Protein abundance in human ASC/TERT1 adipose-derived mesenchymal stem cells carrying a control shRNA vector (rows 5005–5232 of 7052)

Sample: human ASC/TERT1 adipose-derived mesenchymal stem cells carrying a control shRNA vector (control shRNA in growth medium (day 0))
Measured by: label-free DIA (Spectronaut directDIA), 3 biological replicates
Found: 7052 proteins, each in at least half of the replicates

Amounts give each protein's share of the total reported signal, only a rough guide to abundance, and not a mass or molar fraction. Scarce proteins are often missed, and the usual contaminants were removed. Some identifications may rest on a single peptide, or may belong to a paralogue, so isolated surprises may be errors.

| rank | symbol | protein | share (ppm) | detected in |
| --- | --- | --- | --- | --- |
| 5005 | RBMS2 | RNA-binding motif, single-stranded-interacting protein 2 | 7.1 | 3/3 |
| 5006 | FN3K | Fructosamine-3-kinase | 7.1 | 3/3 |
| 5007 | SEC61G | Protein transport protein Sec61 subunit gamma | 7.1 | 3/3 |
| 5008 | SAP130 | Histone deacetylase complex subunit SAP130 | 7.1 | 3/3 |
| 5009 | PHF6 | PHD finger protein 6 | 7.1 | 3/3 |
| 5010 | CNOT4 | CCR4-NOT transcription complex subunit 4 | 7.1 | 3/3 |
| 5011 | NUDT8 | Mitochondrial coenzyme A diphosphatase NUDT8 | 7.1 | 3/3 |
| 5012 | DENND1A | DENN domain-containing protein 1A | 7.1 | 3/3 |
| 5013 | NEDD1 | Protein NEDD1 | 7.1 | 3/3 |
| 5014 | CSNK1A1 | Casein kinase I isoform alpha | 7.1 | 3/3 |
| 5015 | DHX37 | Probable ATP-dependent RNA helicase DHX37 | 7.1 | 3/3 |
| 5016 | YTHDF2 | YTH domain-containing family protein 2 | 7.1 | 3/3 |
| 5017 | PDE5A | cGMP-specific 3',5'-cyclic phosphodiesterase | 7.1 | 3/3 |
| 5018 | SYT11 | Synaptotagmin-11 | 7.1 | 3/3 |
| 5019 | NKIRAS2 | NF-kappa-B inhibitor-interacting Ras-like protein 2 | 7.1 | 3/3 |
| 5020 | TFE3 | Transcription factor E3 | 7.1 | 3/3 |
| 5021 | ARHGEF10L | Rho guanine nucleotide exchange factor 10-like protein | 7.1 | 3/3 |
| 5022 | ADAMTS2 | A disintegrin and metalloproteinase with thrombospondin motifs 2 | 7.1 | 3/3 |
| 5023 | HAUS8 | HAUS augmin-like complex subunit 8 | 7.1 | 3/3 |
| 5024 | RBM15B | Putative RNA-binding protein 15B | 7.1 | 3/3 |
| 5025 | MRRF | Ribosome-recycling factor, mitochondrial | 7.1 | 3/3 |
| 5026 | C1orf174 | UPF0688 protein C1orf174 | 7.1 | 3/3 |
| 5027 | SCAF11 | Protein SCAF11 | 7.1 | 3/3 |
| 5028 | NAPRT | Nicotinate phosphoribosyltransferase | 7.1 | 3/3 |
| 5029 | ZFYVE26 | Zinc finger FYVE domain-containing protein 26 | 7.1 | 3/3 |
| 5030 | QSOX2 | Sulfhydryl oxidase 2 | 7 | 3/3 |
| 5031 | NRF1 | Nuclear respiratory factor 1 | 7 | 3/3 |
| 5032 | BNIP3L | BCL2/adenovirus E1B 19 kDa protein-interacting protein 3-like | 7 | 3/3 |
| 5033 | RPS19BP1 | Active regulator of SIRT1 | 7 | 3/3 |
| 5034 | COX17 | Cytochrome c oxidase copper chaperone | 7 | 3/3 |
| 5035 | BBS2 | BBSome complex member BBS2 | 7 | 3/3 |
| 5036 | CCNY | Cyclin-Y | 7 | 3/3 |
| 5037 | GATB | Glutamyl-tRNA(Gln) amidotransferase subunit B, mitochondrial | 7 | 3/3 |
| 5038 | EIF4ENIF1 | Eukaryotic translation initiation factor 4E transporter | 7 | 3/3 |
| 5039 | DNTTIP1 | Deoxynucleotidyltransferase terminal-interacting protein 1 | 7 | 3/3 |
| 5040 | MSMO1 | Methylsterol monooxygenase 1 | 7 | 3/3 |
| 5041 | STEEP1 | STING ER exit protein | 7 | 3/3 |
| 5042 | CBX6 | Chromobox protein homolog 6 | 7 | 3/3 |
| 5043 | MSTO1 | Protein misato homolog 1 | 7 | 3/3 |
| 5044 | SFSWAP | Splicing factor, suppressor of white-apricot homolog | 7 | 3/3 |
| 5045 | APOBEC3C | DNA dC->dU-editing enzyme APOBEC-3C | 7 | 3/3 |
| 5046 | RANBP6 | Ran-binding protein 6 | 7 | 3/3 |
| 5047 | IDO1 | Indoleamine 2,3-dioxygenase 1 | 7 | 3/3 |
| 5048 | XPNPEP3 | Xaa-Pro aminopeptidase 3 | 7 | 3/3 |
| 5049 | NCOA3 | Nuclear receptor coactivator 3 | 7 | 3/3 |
| 5050 | PLEKHA1 | Pleckstrin homology domain-containing family A member 1 | 7 | 3/3 |
| 5051 | TCF20 | Transcription factor 20 | 7 | 3/3 |
| 5052 | FOXRED1 | FAD-dependent oxidoreductase domain-containing protein 1 | 7 | 3/3 |
| 5053 | CDR2L | Cerebellar degeneration-related protein 2-like | 7 | 3/3 |
| 5054 | CUTC | Copper homeostasis protein cutC homolog | 6.9 | 3/3 |
| 5055 | ATP11B | Phospholipid-transporting ATPase IF | 6.9 | 3/3 |
| 5056 | FAM174A | Membrane protein FAM174A | 6.9 | 3/3 |
| 5057 | PAF1 | RNA polymerase II-associated factor 1 homolog | 6.9 | 3/3 |
| 5058 | TTC19 | Tetratricopeptide repeat protein 19, mitochondrial | 6.9 | 3/3 |
| 5059 | MBP | Myelin basic protein | 6.9 | 3/3 |
| 5060 | SBF1 | Myotubularin-related protein 5 | 6.9 | 3/3 |
| 5061 | REEP6 | Receptor expression-enhancing protein 6 | 6.9 | 3/3 |
| 5062 | ALG3 | Dol-P-Man:Man(5)GlcNAc(2)-PP-Dol alpha-1,3-mannosyltransferase | 6.9 | 3/3 |
| 5063 | DERA | Deoxyribose-phosphate aldolase | 6.9 | 3/3 |
| 5064 | UHRF2 | E3 ubiquitin-protein ligase UHRF2 | 6.9 | 3/3 |
| 5065 | XAB2 | Pre-mRNA-splicing factor SYF1 | 6.9 | 3/3 |
| 5066 | C1R | Complement C1r subcomponent | 6.9 | 3/3 |
| 5067 | CBX8 | Chromobox protein homolog 8 | 6.9 | 3/3 |
| 5068 | WDR19 | WD repeat-containing protein 19 | 6.9 | 3/3 |
| 5069 | IRAK3 | Interleukin-1 receptor-associated kinase 3 | 6.9 | 3/3 |
| 5070 | MIF4GD | MIF4G domain-containing protein | 6.9 | 3/3 |
| 5071 | BOD1 | Biorientation of chromosomes in cell division protein 1 | 6.9 | 3/3 |
| 5072 | ZNF768 | Zinc finger protein 768 | 6.9 | 3/3 |
| 5073 | C5orf24 | UPF0461 protein C5orf24 | 6.9 | 3/3 |
| 5074 | CDK14 | Cyclin-dependent kinase 14 | 6.9 | 3/3 |
| 5075 | NEK1 | Serine/threonine-protein kinase Nek1 | 6.9 | 3/3 |
| 5076 | RICTOR | Rapamycin-insensitive companion of mTOR | 6.9 | 3/3 |
| 5077 | PIGO | GPI ethanolamine phosphate transferase 3, catalytic subunit | 6.9 | 3/3 |
| 5078 | PTPN13 | Tyrosine-protein phosphatase non-receptor type 13 | 6.9 | 3/3 |
| 5079 | NDC1 | Nucleoporin NDC1 | 6.9 | 3/3 |
| 5080 | FAN1 | Fanconi-associated nuclease 1 | 6.9 | 3/3 |
| 5081 | ZEB1 | Zinc finger E-box-binding homeobox 1 | 6.9 | 3/3 |
| 5082 | KHDC4 | KH homology domain-containing protein 4 | 6.9 | 3/3 |
| 5083 | VARS2 | Valine--tRNA ligase, mitochondrial | 6.8 | 3/3 |
| 5084 | TMEM63B | Mechanosensitive cation channel TMEM63B | 6.8 | 3/3 |
| 5085 | MPP7 | MAGUK p55 subfamily member 7 | 6.8 | 3/3 |
| 5086 | RANBP10 | Ran-binding protein 10 | 6.8 | 3/3 |
| 5087 | ETV6 | Transcription factor ETV6 | 6.8 | 3/3 |
| 5088 | CCZ1B/CCZ1 | Vacuolar fusion protein CCZ1 homolog B | 6.8 | 3/3 |
| 5089 | BBS7 | BBSome complex member BBS7 | 6.8 | 3/3 |
| 5090 | ARID2 | AT-rich interactive domain-containing protein 2 | 6.8 | 3/3 |
| 5091 | FOXO3 | Forkhead box protein O3 | 6.8 | 3/3 |
| 5092 | RFC1 | Replication factor C subunit 1 | 6.8 | 3/3 |
| 5093 | SLC44A2 | Choline transporter-like protein 2 | 6.8 | 3/3 |
| 5094 | IL4I1 | L-amino-acid oxidase | 6.8 | 3/3 |
| 5095 | EBF2 | Transcription factor COE2 | 6.8 | 3/3 |
| 5096 | VAV2 | Guanine nucleotide exchange factor VAV2 | 6.8 | 3/3 |
| 5097 | D2HGDH | D-2-hydroxyglutarate dehydrogenase, mitochondrial | 6.8 | 3/3 |
| 5098 | SLC4A7 | Sodium bicarbonate cotransporter 3 | 6.8 | 3/3 |
| 5099 | TNS1 | Tensin-1 | 6.8 | 3/3 |
| 5100 | GNAI1 | Guanine nucleotide-binding protein G(i) subunit alpha-1 | 6.8 | 3/3 |
| 5101 | DCAF6 | DDB1- and CUL4-associated factor 6 | 6.8 | 3/3 |
| 5102 | FRMD8 | FERM domain-containing protein 8 | 6.8 | 3/3 |
| 5103 | AGAP1 | Arf-GAP with GTPase, ANK repeat and PH domain-containing protein 1 | 6.8 | 3/3 |
| 5104 | IFT74 | Intraflagellar transport protein 74 homolog | 6.8 | 3/3 |
| 5105 | EARS2 | Nondiscriminating glutamyl-tRNA synthetase EARS2, mitochondrial | 6.8 | 3/3 |
| 5106 | RXRA | Retinoic acid receptor RXR-alpha | 6.8 | 3/3 |
| 5107 | RCCD1 | RCC1 domain-containing protein 1 | 6.8 | 3/3 |
| 5108 | RNF220 | E3 ubiquitin-protein ligase RNF220 | 6.8 | 3/3 |
| 5109 | IFT22 | Intraflagellar transport protein 22 homolog | 6.8 | 3/3 |
| 5110 | COX7A2L | Cytochrome c oxidase subunit 7A2-like, mitochondrial | 6.8 | 3/3 |
| 5111 | RAB33B | Ras-related protein Rab-33B | 6.8 | 3/3 |
| 5112 | BORCS5 | BLOC-1-related complex subunit 5 | 6.8 | 3/3 |
| 5113 | WIZ | Protein Wiz | 6.8 | 3/3 |
| 5114 | TMTC4 | Protein O-mannosyl-transferase TMTC4 | 6.8 | 3/3 |
| 5115 | MNDA | Myeloid cell nuclear differentiation antigen | 6.7 | 3/3 |
| 5116 | PARP12 | Protein mono-ADP-ribosyltransferase PARP12 | 6.7 | 3/3 |
| 5117 | SPRYD7 | SPRY domain-containing protein 7 | 6.7 | 3/3 |
| 5118 | MBTPS2 | Membrane-bound transcription factor site-2 protease | 6.7 | 3/3 |
| 5119 | ITPR2 | Inositol 1,4,5-trisphosphate-gated calcium channel ITPR2 | 6.7 | 3/3 |
| 5120 | SARDH | Sarcosine dehydrogenase, mitochondrial | 6.7 | 3/3 |
| 5121 | WDR24 | GATOR2 complex protein WDR24 | 6.7 | 3/3 |
| 5122 | AKAP11 | A-kinase anchor protein 11 | 6.7 | 3/3 |
| 5123 | NEB | Nebulin | 6.7 | 3/3 |
| 5124 | ITGA10 | Integrin alpha-10 | 6.7 | 3/3 |
| 5125 | OSBPL10 | Oxysterol-binding protein-related protein 10 | 6.6 | 3/3 |
| 5126 | C5orf22 | UPF0489 protein C5orf22 | 6.6 | 3/3 |
| 5127 | TDP2 | Tyrosyl-DNA phosphodiesterase 2 | 6.6 | 3/3 |
| 5128 | MPHOSPH6 | M-phase phosphoprotein 6 | 6.6 | 3/3 |
| 5129 | THAP12 | 52 kDa repressor of the inhibitor of the protein kinase | 6.6 | 3/3 |
| 5130 | TRAPPC8 | Trafficking protein particle complex subunit 8 | 6.6 | 3/3 |
| 5131 | TGS1 | Trimethylguanosine synthase | 6.6 | 3/3 |
| 5132 | RAF1 | RAF proto-oncogene serine/threonine-protein kinase | 6.6 | 3/3 |
| 5133 | DESI1 | Desumoylating isopeptidase 1 | 6.6 | 3/3 |
| 5134 | FAM3A | Protein FAM3A | 6.6 | 3/3 |
| 5135 | MAP3K4 | Mitogen-activated protein kinase kinase kinase 4 | 6.6 | 3/3 |
| 5136 | RBM7 | RNA-binding protein 7 | 6.6 | 3/3 |
| 5137 | ATP9B | Probable phospholipid-transporting ATPase IIB | 6.6 | 3/3 |
| 5138 | KNOP1 | Lysine-rich nucleolar protein 1 | 6.6 | 3/3 |
| 5139 | MPHOSPH10 | U3 small nucleolar ribonucleoprotein protein MPP10 | 6.6 | 3/3 |
| 5140 | EMC10 | ER membrane protein complex subunit 10 | 6.6 | 3/3 |
| 5141 | TRMT5 | tRNA (guanine(37)-N(1))-methyltransferase | 6.6 | 3/3 |
| 5142 | SLC38A2 | Sodium-coupled neutral amino acid symporter 2 | 6.6 | 3/3 |
| 5143 | WDR55 | WD repeat-containing protein 55 | 6.6 | 3/3 |
| 5144 | SIAE | Sialate O-acetylesterase | 6.6 | 3/3 |
| 5145 | GCHFR | GTP cyclohydrolase 1 feedback regulatory protein | 6.6 | 3/3 |
| 5146 | AKT3 | RAC-gamma serine/threonine-protein kinase | 6.5 | 3/3 |
| 5147 | MKLN1 | Muskelin | 6.5 | 3/3 |
| 5148 | WDR20 | WD repeat-containing protein 20 | 6.5 | 3/3 |
| 5149 | PPP1R3G | Protein phosphatase 1 regulatory subunit 3G | 6.5 | 3/3 |
| 5150 | IER3IP1 | Immediate early response 3-interacting protein 1 | 6.5 | 3/3 |
| 5151 | CLCN3 | H(+)/Cl(-) exchange transporter 3 | 6.5 | 3/3 |
| 5152 | MED16 | Mediator of RNA polymerase II transcription subunit 16 | 6.5 | 3/3 |
| 5153 | SLC25A46 | Mitochondrial outer membrane protein SLC25A46 | 6.5 | 3/3 |
| 5154 | HELZ2 | 3'-5' exoribonuclease HELZ2 | 6.5 | 3/3 |
| 5155 | GEMIN2 | Gem-associated protein 2 | 6.5 | 3/3 |
| 5156 | OSGEPL1 | tRNA N6-adenosine threonylcarbamoyltransferase, mitochondrial | 6.5 | 3/3 |
| 5157 | BCAR1 | Breast cancer anti-estrogen resistance protein 1 | 6.5 | 3/3 |
| 5158 | FBXO6 | F-box only protein 6 | 6.5 | 3/3 |
| 5159 | HEATR5B | HEAT repeat-containing protein 5B | 6.5 | 3/3 |
| 5160 | BCAT2 | Branched-chain-amino-acid aminotransferase, mitochondrial | 6.5 | 3/3 |
| 5161 | TTYH3 | Protein tweety homolog 3 | 6.5 | 3/3 |
| 5162 | TLE5 | TLE family member 5 | 6.5 | 3/3 |
| 5163 | MAGI2 | Membrane-associated guanylate kinase, WW and PDZ domain-containing protein 2 | 6.5 | 3/3 |
| 5164 | POLD3 | DNA polymerase delta subunit 3 | 6.5 | 3/3 |
| 5165 | PLXNA2 | Plexin-A2 | 6.5 | 3/3 |
| 5166 | ATP13A3 | Polyamine-transporting ATPase 13A3 | 6.5 | 3/3 |
| 5167 | CUSTOS | Protein CUSTOS | 6.5 | 3/3 |
| 5168 | RPAP1 | RNA polymerase II-associated protein 1 | 6.5 | 3/3 |
| 5169 | WDR45 | WD repeat domain phosphoinositide-interacting protein 4 | 6.5 | 3/3 |
| 5170 | VGLL3 | Transcription cofactor vestigial-like protein 3 | 6.5 | 3/3 |
| 5171 | COX19 | Cytochrome c oxidase assembly protein COX19 | 6.4 | 3/3 |
| 5172 | GTPBP6 | Putative GTP-binding protein 6 | 6.4 | 3/3 |
| 5173 | MARK2 | Serine/threonine-protein kinase MARK2 | 6.4 | 3/3 |
| 5174 | SAV1 | Protein salvador homolog 1 | 6.4 | 3/3 |
| 5175 | TMEM68 | DGAT1/2-independent enzyme synthesizing storage lipids | 6.4 | 2/3 |
| 5176 | LIG1 | DNA ligase 1 | 6.4 | 3/3 |
| 5177 | DYRK1A | Dual specificity tyrosine-phosphorylation-regulated kinase 1A | 6.4 | 3/3 |
| 5178 | PLXND1 | Plexin-D1 | 6.4 | 3/3 |
| 5179 | PTPRO | Receptor-type tyrosine-protein phosphatase O | 6.4 | 2/3 |
| 5180 | PPM1B | Protein phosphatase 1B | 6.4 | 3/3 |
| 5181 | CGN | Cingulin | 6.4 | 2/3 |
| 5182 | R3HDM4 | R3H domain-containing protein 4 | 6.4 | 3/3 |
| 5183 | RAP2A | Ras-related protein Rap-2a | 6.4 | 2/3 |
| 5184 | SMARCA4 | SWI/SNF-related matrix-associated actin-dependent regulator of chromatin subfamily A member 4 | 6.4 | 3/3 |
| 5185 | RHBDF2 | Inactive rhomboid protein 2 | 6.4 | 3/3 |
| 5186 | AKR1C3 | Aldo-keto reductase family 1 member C3 | 6.4 | 3/3 |
| 5187 | DAXX | Death domain-associated protein 6 | 6.4 | 3/3 |
| 5188 | METTL15 | 12S rRNA N(4)-cytidine methyltransferase METTL15 | 6.4 | 3/3 |
| 5189 | PRKACA | cAMP-dependent protein kinase catalytic subunit alpha | 6.4 | 3/3 |
| 5190 | CCNK | Cyclin-K | 6.4 | 3/3 |
| 5191 | YJU2 | Splicing factor YJU2 | 6.4 | 3/3 |
| 5192 | COL18A1 | Collagen alpha-1(XVIII) chain | 6.4 | 3/3 |
| 5193 | MPDZ | Multiple PDZ domain protein | 6.4 | 3/3 |
| 5194 | AFF4 | AF4/FMR2 family member 4 | 6.4 | 3/3 |
| 5195 | MICALL2 | MICAL-like protein 2 | 6.4 | 3/3 |
| 5196 | FDX2 | Ferredoxin-2, mitochondrial | 6.4 | 3/3 |
| 5197 | MED14 | Mediator of RNA polymerase II transcription subunit 14 | 6.4 | 3/3 |
| 5198 | PARVB | Beta-parvin | 6.4 | 3/3 |
| 5199 | TSPAN6 | Tetraspanin-6 | 6.4 | 3/3 |
| 5200 | ZZEF1 | Zinc finger ZZ-type and EF-hand domain-containing protein 1 | 6.4 | 3/3 |
| 5201 | ABCC4 | ATP-binding cassette sub-family C member 4 | 6.4 | 3/3 |
| 5202 | CAMSAP1 | Calmodulin-regulated spectrin-associated protein 1 | 6.4 | 3/3 |
| 5203 | SYNRG | Synergin gamma | 6.4 | 3/3 |
| 5204 | MBD1 | Methyl-CpG-binding domain protein 1 | 6.4 | 3/3 |
| 5205 | ALG8 | Dolichyl pyrophosphate Glc1Man9GlcNAc2 alpha-1,3-glucosyltransferase | 6.3 | 2/3 |
| 5206 | PLEKHM2 | Pleckstrin homology domain-containing family M member 2 | 6.3 | 3/3 |
| 5207 | BCL7A/BCL7B | B-cell CLL/lymphoma 7 protein family member A | 6.3 | 3/3 |
| 5208 | CSMD2 | CUB and sushi domain-containing protein 2 | 6.3 | 3/3 |
| 5209 | GULP1 | PTB domain-containing engulfment adapter protein 1 | 6.3 | 3/3 |
| 5210 | ITPK1 | Inositol-tetrakisphosphate 1-kinase | 6.3 | 3/3 |
| 5211 | AOX1 | Aldehyde oxidase | 6.3 | 3/3 |
| 5212 | NELFCD | Negative elongation factor C/D | 6.3 | 3/3 |
| 5213 | RASSF8 | Ras association domain-containing protein 8 | 6.3 | 3/3 |
| 5214 | CMC4 | Cx9C motif-containing protein 4 | 6.3 | 3/3 |
| 5215 | HDAC1 | Histone deacetylase 1 | 6.3 | 3/3 |
| 5216 | ARHGEF11 | Rho guanine nucleotide exchange factor 11 | 6.3 | 3/3 |
| 5217 | ECD | Protein ecdysoneless homolog | 6.3 | 3/3 |
| 5218 | CNNM4 | Metal transporter CNNM4 | 6.3 | 3/3 |
| 5219 | PPP2R3A | Serine/threonine-protein phosphatase 2A regulatory subunit B'' subunit alpha | 6.3 | 3/3 |
| 5220 | PDRG1 | p53 and DNA damage-regulated protein 1 | 6.3 | 3/3 |
| 5221 | CCDC91 | Coiled-coil domain-containing protein 91 | 6.3 | 3/3 |
| 5222 | NSMCE2 | E3 SUMO-protein ligase NSE2 | 6.3 | 3/3 |
| 5223 | FPGS | Folylpolyglutamate synthase, mitochondrial | 6.3 | 3/3 |
| 5224 | DCP1B | mRNA-decapping enzyme 1B | 6.3 | 3/3 |
| 5225 | OAS1 | 2'-5'-oligoadenylate synthase 1 | 6.3 | 3/3 |
| 5226 | TXNRD3 | Thioredoxin reductase 3 | 6.3 | 3/3 |
| 5227 | PPT2 | Lysosomal thioesterase PPT2 | 6.3 | 3/3 |
| 5228 | BORCS8 | BLOC-1-related complex subunit 8 | 6.3 | 2/3 |
| 5229 | BRD2 | Bromodomain-containing protein 2 | 6.3 | 3/3 |
| 5230 | FAM32A | Protein FAM32A | 6.3 | 3/3 |
| 5231 | MAP3K5 | Mitogen-activated protein kinase kinase kinase 5 | 6.3 | 3/3 |
| 5232 | WASHC2C | WASH complex subunit 2C | 6.3 | 3/3 |